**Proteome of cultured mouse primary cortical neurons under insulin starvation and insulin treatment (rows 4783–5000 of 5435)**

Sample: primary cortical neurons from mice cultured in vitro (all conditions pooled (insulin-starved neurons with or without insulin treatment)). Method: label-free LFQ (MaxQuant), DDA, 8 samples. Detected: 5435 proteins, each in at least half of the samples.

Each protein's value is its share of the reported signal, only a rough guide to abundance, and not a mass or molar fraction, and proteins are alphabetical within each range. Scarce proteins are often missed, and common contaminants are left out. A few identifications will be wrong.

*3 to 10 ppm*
Gene,Accession,Protein name
Aamp,J3QN89,Angio-associated migratory cell protein
Afg3l1,Q920A7,Mitochondrial inner membrane m-AAA protease component AFG3L1
Agtpbp1,Q641K1,Cytosolic carboxypeptidase 1
Aif1l,Q9EQX4,Allograft inflammatory factor 1-like
Akap10,O88845,"A-kinase anchor protein 10, mitochondrial"
Akt1s1,Q9D1F4,Proline-rich AKT1 substrate 1
Alg11,Q3TZM9,"GDP-Man:Man(3)GlcNAc(2)-PP-Dol alpha-1,2-mannosyltransferase"
Alkbh8,Q80Y20,tRNA (carboxymethyluridine(34)-5-O)-methyltransferase ALKBH8
Amacr,O09174,Alpha-methylacyl-CoA racemase
Amdhd2,Q8JZV7,N-acetylglucosamine-6-phosphate deacetylase
Ankle2,Q6P1H6,Ankyrin repeat and LEM domain-containing protein 2
Anks1b,Q8BIZ1,Ankyrin repeat and sterile alpha motif domain-containing protein 1B
Ano6,Q6P9J9,Anoctamin-6
Apc2,Q9Z1K7,Adenomatous polyposis coli protein 2
Arhgap5,P97393,Rho GTPase-activating protein 5
Arl2bp,Q9D385,ADP-ribosylation factor-like protein 2-binding protein
Arsb,P50429,Arylsulfatase B
Atg2b,Q80XK6,Autophagy-related protein 2 homolog B
Atg9a,Q68FE2,Autophagy-related protein 9A
Atp2b4,Q6Q477,Plasma membrane calcium-transporting ATPase 4
Atp9b,P98195,Probable phospholipid-transporting ATPase IIB
Atpaf1,Q811I0,ATP synthase mitochondrial F1 complex assembly factor 1
B3galnt1,Q920V1,"UDP-GalNAc:beta-1,3-N-acetylgalactosaminyltransferase 1"
B4galt3,Q91YY2,"Beta-1,4-galactosyltransferase 3"
Bhlhe22/Bhlhe23,Q8C6A8,Class E basic helix-loop-helix protein 22
Bicd2,Q921C5,Protein bicaudal D homolog 2
Bloc1s3,Q5U5M8,Biogenesis of lysosome-related organelles complex 1 subunit 3
Bnip3,O55003,BCL2/adenovirus E1B 19 kDa protein-interacting protein 3
Brd9,Q3UQU0,Bromodomain-containing protein 9
Brinp1,Q920P3,BMP/retinoic acid-inducible neural-specific protein 1
Brpf1,B2RRD7,Peregrin
C9orf72,Q6DFW0,Guanine nucleotide exchange factor C9orf72 homolog
Capn7,Q9R1S8,Calpain-7
Ccdc134,Q8C7V8,Coiled-coil domain-containing protein 134
Ccdc9,Q8VC31,Coiled-coil domain-containing protein 9
Cd44,P15379,CD44 antigen
Cdh11,P55288,Cadherin-11
Cdip1,Q9DB75,Cell death-inducing p53-target protein 1
Cdk4,P30285,Cyclin-dependent kinase 4
Cdr2l,A2A6T1,Cerebellar degeneration-related protein 2-like
Cert1,Q9EQG9,Ceramide transfer protein
Cggbp1,Q8BHG9,CGG triplet repeat-binding protein 1
Chm,Q9QXG2,Rab proteins geranylgeranyltransferase component A 1
Clk4/Clk1,O35493,Dual specificity protein kinase CLK4
Cmc1,Q9CPZ8,COX assembly mitochondrial protein homolog
Cnnm4,Q69ZF7,Metal transporter CNNM4
Commd10,Q8JZY2,COMM domain-containing protein 10
Crabp1,P62965,Cellular retinoic acid-binding protein 1
Ctc1,Q5SUQ9,CST complex subunit CTC1
Ctnnbip1,Q9JJN6,Beta-catenin-interacting protein 1
Ctu2,Q3U308,Cytoplasmic tRNA 2-thiolation protein 2
Custos,Q3UY34,Protein CUSTOS
Dcp2,Q9CYC6,m7GpppN-mRNA hydrolase
Ddx20,Q9JJY4,Probable ATP-dependent RNA helicase DDX20
Decr2,Q9WV68,"Peroxisomal 2,4-dienoyl-CoA reductase [(3E)-enoyl-CoA-producing]"
Dhps,Q3TXU5,Deoxyhypusine synthase
Dhx16,G3X8X0,Pre-mRNA-splicing factor ATP-dependent RNA helicase DHX16
Dimt1,Q9D0D4,Dimethyladenosine transferase
Diras1,Q91Z61,GTP-binding protein Di-Ras1
Dmxl1,Q6PNC0,DmX-like protein 1
Dnal4,Q9DCM4,Dynein axonemal light chain 4
Dtna,Q9D2N4,Dystrobrevin alpha
Dtx3l,Q3UIR3,E3 ubiquitin-protein ligase DTX3L
Dym,Q8CHY3,Dymeclin
Entpd5,Q9WUZ9,Ectonucleoside triphosphate diphosphohydrolase 5
Epb41l5,Q8BGS1,Band 4.1-like protein 5
Ercc4,Q9QZD4,DNA repair endonuclease XPF
Exd2,Q8VEG4,Exonuclease 3'-5' domain-containing protein 2
Exosc5,Q9CRA8,Exosome complex component RRP46
Exosc8,Q9D753,Exosome complex component RRP43
Fam171b,Q14CH0,Protein FAM171B
Fbln1,Q08879,Fibulin-1
Fbxl20,Q9CZV8,F-box/LRR-repeat protein 20
Fgd1,P52734,"FYVE, RhoGEF and PH domain-containing protein 1"
Fgf12,P61329,Fibroblast growth factor 12
Fhip1b,Q3U2I3,FHF complex subunit HOOK-interacting protein 1B
Fkbp15,Q6P9Q6,FK506-binding protein 15
Fmc1,Q9CR13,Protein FMC1 homolog
Foxred2,Q3USW5,FAD-dependent oxidoreductase domain-containing protein 2
Gabrb2,P63137,Gamma-aminobutyric acid receptor subunit beta-2
Gdpd5,Q640M6,Glycerophosphodiester phosphodiesterase domain-containing protein 5
Gfod2,Q9CYH5,Glucose-fructose oxidoreductase domain-containing protein 2
Glra2,Q7TNC8,Glycine receptor subunit alpha-2
Gnpda1,O88958,Glucosamine-6-phosphate deaminase 1
Gpcpd1,Q8C0L9,Glycerophosphocholine phosphodiesterase GPCPD1
Grm2,Q14BI2,Metabotropic glutamate receptor 2
Grpel2,O88396,"GrpE protein homolog 2, mitochondrial"
Gsn,P13020,Gelsolin
Gstk1,Q9DCM2,Glutathione S-transferase kappa 1
Hdhd3,Q9CYW4,Haloacid dehalogenase-like hydrolase domain-containing protein 3
Heatr6,Q6P1G0,HEAT repeat-containing protein 6
Hecw2,Q6I6G8,E3 ubiquitin-protein ligase HECW2
Hgh1,Q8C3I8,Protein HGH1 homolog
Hs1bp3,Q3TC93,HCLS1-binding protein 3
Igf1r,Q60751,Insulin-like growth factor 1 receptor
Imp4,Q8VHZ7,U3 small nucleolar ribonucleoprotein protein IMP4
Inpp5a,Q7TNC9,Inositol polyphosphate-5-phosphatase A
Inpp5f,Q8CDA1,Phosphatidylinositide phosphatase SAC2
Isg20l2,Q3U1G5,Interferon-stimulated 20 kDa exonuclease-like 2
Jmy,Q9QXM1,Junction-mediating and -regulatory protein
Kcnip1/Kcnip4,Q9JJ57,A-type potassium channel modulatory protein KCNIP1
Kdm1b,Q8CIG3,Lysine-specific histone demethylase 1B
Kit,P05532,Mast/stem cell growth factor receptor Kit
Ldb2,O55203,LIM domain-binding protein 2
Lig1,P37913,DNA ligase 1
Limk1,P53668,LIM domain kinase 1
Lmf1,Q3U3R4,Lipase maturation factor 1
Lrrc58,Q3UGP9,Leucine-rich repeat-containing protein 58
Lrrc7,Q80TE7,Leucine-rich repeat-containing protein 7
Lrrtm1,Q8K377,Leucine-rich repeat transmembrane neuronal protein 1
Lysmd1,Q9D0E3,LysM and putative peptidoglycan-binding domain-containing protein 1
Map2k7,Q8CE90,Dual specificity mitogen-activated protein kinase kinase 7
Med1,Q925J9,Mediator of RNA polymerase II transcription subunit 1
Med25,Q8VCB2,Mediator of RNA polymerase II transcription subunit 25
Mepce,Q8K3A9,7SK snRNA methylphosphate capping enzyme
Mettl13,Q91YR5,eEF1A lysine and N-terminal methyltransferase
Mospd2,Q9CWP6,Motile sperm domain-containing protein 2
Mphosph8,Q3TYA6,M-phase phosphoprotein 8
Msl1,Q6PDM1,Male-specific lethal 1 homolog
Mt2,P02798,Metallothionein-2
Mta3,Q924K8,Metastasis-associated protein MTA3
Myt1l,P97500,Myelin transcription factor 1-like protein
Nbdy,A0A0N4SUI7,Negative regulator of P-body association
Ndfip2,Q91ZP6,NEDD4 family-interacting protein 2
Ndnf,Q8C119,Protein NDNF
Necab1,Q8BG18,N-terminal EF-hand calcium-binding protein 1
Nek9,Q8K1R7,Serine/threonine-protein kinase Nek9
Nelfb,Q8C4Y3,Negative elongation factor B
Nemf,Q8CCP0,Ribosome quality control complex subunit NEMF
Nicn1,Q9CQM0,Nicolin-1
Nmnat2,Q8BNJ3,Nicotinamide/nicotinic acid mononucleotide adenylyltransferase 2
Nol10,Q5RJG1,Nucleolar protein 10
Nr2c2,P49117,Nuclear receptor subfamily 2 group C member 2
Nrbp2,Q91V36,Nuclear receptor-binding protein 2
Ntrk3,Q6VNS1,NT-3 growth factor receptor
Nyap1,Q6PFX7,Neuronal tyrosine-phosphorylated phosphoinositide-3-kinase adapter 1
Osbpl5,Q9ER64,Oxysterol-binding protein-related protein 5
Otud4,B2RRE7,OTU domain-containing protein 4
Papola/Papolb,Q61183,Poly(A) polymerase alpha
Pcbd2,Q9CZL5,Pterin-4-alpha-carbinolamine dehydratase 2
Pcdha4,O88689,Protocadherin alpha-4
Pdcd4,Q61823,Programmed cell death protein 4
Pde1b,Q01065,"Dual specificity calcium/calmodulin-dependent 3',5'-cyclic nucleotide phosphodiesterase 1B"
Pex12,Q8VC48,Peroxisome assembly protein 12
Phc3,Q8CHP6,Polyhomeotic-like protein 3
Plscr3,Q9JIZ9,Phospholipid scramblase 3
Pnisr,A2AJT4,Arginine/serine-rich protein PNISR
Pnp,P23492,Purine nucleoside phosphorylase
Pold2,O35654,DNA polymerase delta subunit 2
Pomk,Q3TUA9,Protein O-mannose kinase
Ppat,Q8CIH9,Amidophosphoribosyltransferase
Ppfia1,B2RXQ2,Ppfia1 protein
Ppil2,Q9D787,RING-type E3 ubiquitin-protein ligase PPIL2
Ppp4r3a/Ppp4r3b,Q6P2K6,Serine/threonine-protein phosphatase 4 regulatory subunit 3A
Prkaa1,Q5EG47,5'-AMP-activated protein kinase catalytic subunit alpha-1
Prkab2,Q6PAM0,5'-AMP-activated protein kinase subunit beta-2
Prkrip1,Q9CWV6,PRKR-interacting protein 1
Prpf40b,Q80W14,Pre-mRNA-processing factor 40 homolog B
Ptpmt1,Q66GT5,Phosphatidylglycerophosphatase and protein-tyrosine phosphatase 1
Pvr,Q8K094,Poliovirus receptor
Pwwp3a,Q6DID5,PWWP domain-containing DNA repair factor 3A
Q9CRC3,Q9CRC3,UPF0235 protein C15orf40 homolog
Q9D937,Q9D937,Uncharacterized protein C11orf98 homolog
Qtrt1,Q9JMA2,Queuine tRNA-ribosyltransferase catalytic subunit 1
Rabl2,E9Q9D5,Rab-like protein 2A
Rai14,Q9EP71,Ankycorbin
Ranbp17,Q99NF8,Ran-binding protein 17
Rap1gap2,Q5SVL6,Rap1 GTPase-activating protein 2
Rbck1,Q9WUB0,RanBP-type and C3HC4-type zinc finger-containing protein 1
Rbm45,Q8BHN5,RNA-binding protein 45
Rcbtb2,Q99LJ7,RCC1 and BTB domain-containing protein 2
Retreg3,Q9CQV4,Reticulophagy regulator 3
Rexo4,Q6PAQ4,RNA exonuclease 4
Rhog,P84096,Rho-related GTP-binding protein RhoG
Riok3,Q9DBU3,Serine/threonine-protein kinase RIO3
Rnf130,Q8VEM1,E3 ubiquitin-protein ligase RNF130
Rnf25,Q9QZR0,E3 ubiquitin-protein ligase RNF25
Rps6ka1,P18653,Ribosomal protein S6 kinase alpha-1
Rras,P10833,Ras-related protein R-Ras
Samd14,Q8K070,Sterile alpha motif domain-containing protein 14
Scn3b,Q8BHK2,Sodium channel regulatory subunit beta-3
Selenoh,Q3UQA7,Selenoprotein H
Sh3bp4,Q921I6,SH3 domain-binding protein 4
Shank1,D3YZU1,SH3 and multiple ankyrin repeat domains protein 1
Slc12a6,Q924N4,Solute carrier family 12 member 6
Slc12a9,Q99MR3,Solute carrier family 12 member 9
Slc17a6,Q8BLE7,Vesicular glutamate transporter 2
Slc1a1,P51906,Excitatory amino acid transporter 3
Slc25a27,Q9D6D0,Mitochondrial uncoupling protein 4
Slitrk1,Q810C1,SLIT and NTRK-like protein 1
Smug1,Q6P5C5,Single-strand selective monofunctional uracil DNA glycosylase
Sparcl1,P70663,SPARC-like protein 1
Sphk2,Q9JIA7,Sphingosine kinase 2
Spry2,Q9QXV8,Protein sprouty homolog 2
Stim1,P70302,Stromal interaction molecule 1
Sulf2,Q8CFG0,Extracellular sulfatase Sulf-2
Taf10,Q8K0H5,Transcription initiation factor TFIID subunit 10
Taf9/Taf9b,Q8VI33,Transcription initiation factor TFIID subunit 9
Tap1,P21958,Antigen peptide transporter 1
Tatdn1,Q6P8M1,Deoxyribonuclease TATDN1
Tbc1d19,Q8VDV7,"TBC1 domain family, member 19"
Timm21,Q8CCM6,Mitochondrial import inner membrane translocase subunit Tim21
Tmem168,Q91VX9,Transmembrane protein 168
Tmem62,Q8BXJ9,Transmembrane protein 62
Tmem68,Q9D850,DGAT1/2-independent enzyme synthesizing storage lipids
Tmppe,D3Z286,Transmembrane protein with metallophosphoesterase domain
Tpgs2,Q66JT5,Tubulin polyglutamylase complex subunit 2
Tspan13,Q9D8C2,Tetraspanin-13
Tut7,Q5BLK4,Terminal uridylyltransferase 7
Ublcp1,Q8BGR9,Ubiquitin-like domain-containing CTD phosphatase 1
Uhrf2,Q7TMI3,E3 ubiquitin-protein ligase UHRF2
Vhl,P40338,von Hippel-Lindau disease tumor suppressor
Vldlr,P98156,Very low-density lipoprotein receptor
Wdr70,Q3TWF6,WD repeat-containing protein 70
Zfp57,Q8C6P8,Zinc finger protein 57
Zfp871,Q80XN4,Zinc finger protein 871
Zfyve9,A2A8R0,Zinc finger FYVE domain-containing protein
Znf711,A2ANX9,Zinc finger protein 711